Protein mono-ADP-ribosyltransferase TIPARP (Tiparp) in Mus musculus [Q8C1B2]

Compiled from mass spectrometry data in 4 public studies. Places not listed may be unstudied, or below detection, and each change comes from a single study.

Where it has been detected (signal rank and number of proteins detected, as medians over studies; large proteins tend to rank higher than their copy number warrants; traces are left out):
* late 2-cell embryo  rank 1200 of 5200 (2 studies, 840 to 1600)
* MII oocytes  rank 1500 of 5200 (2 studies, 1000 to 2100)
* late 1-cell embryo  rank 1600 of 5200 (2 studies, 1100 to 2100)
* oocytes and preimplantation embryos  rank 1800 of 2600 (1 study)

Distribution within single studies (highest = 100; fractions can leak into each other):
* late 2-cell embryo 100, MII oocytes 84, 4-cell embryo 67, late 1-cell embryo 54, down to morula 8

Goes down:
* mouse oocytes and preimplantation embryos | 8-cell embryo vs 4-cell embryo | 3.8× (n=3)
* cultured early preimplantation embryos of mice | cycloheximide (12 h) vs untreated (12 h) | 3.7× (n=2)
* mouse oocytes and preimplantation embryos | morula vs 8-cell embryo | 2.2× (n=3)

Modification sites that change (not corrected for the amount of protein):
* S34 phosphorylation (Q8C1B2): ULK1/ULK2 double knockout mouse embryonic fibroblasts | HBSS starvation (1 h) vs fed DMEM, in ULK1-re-expressing cells | 3× lower (n=5)